## C4orf36, Uncharacterized protein C4orf36, Homo sapiens

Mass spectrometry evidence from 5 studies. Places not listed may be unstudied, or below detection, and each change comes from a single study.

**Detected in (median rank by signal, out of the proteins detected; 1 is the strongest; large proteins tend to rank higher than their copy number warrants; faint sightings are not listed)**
• enteroids	rank 3300 of 6300 (1 study)
• melanoma	rank 4700 of 7300 (1 study)

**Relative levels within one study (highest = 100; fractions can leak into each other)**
• HepG2 cells 100, HLF cells 79, SNU-182 cells 79, PLC/PRF/5 cells 57, down to HuH-1 cells 31
• HepG2 cells 100, SNU-182 cells 78, HLF cells 78, PLC/PRF/5 cells 57, down to HuH-1 cells 31

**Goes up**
• human ReNcell neural stem cells differentiated into neurons; day 8 vs day 0 of neuronal induction, 2D culture: 1.9-fold (n=2)
• human ReNcell neural stem cells differentiated into neurons; day 18 vs day 0 of neuronal induction, 2D culture: 2-fold (n=2)
• human ReNcell neural stem cells differentiated into neurons; day 3 vs day 0 of neuronal induction, 3D culture: 1.5-fold (n=2)
• human ReNcell neural stem cells differentiated into neurons; day 8 vs day 0 of neuronal induction, 3D culture: 1.7-fold (n=2)
• human ReNcell neural stem cells differentiated into neurons; day 18 vs day 0 of neuronal induction, 3D culture: 2-fold (n=2)

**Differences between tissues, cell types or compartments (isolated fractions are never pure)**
• Homo sapiens; HepG2 cells vs PH5CH hepatocytes: 2.3-fold higher (n=3)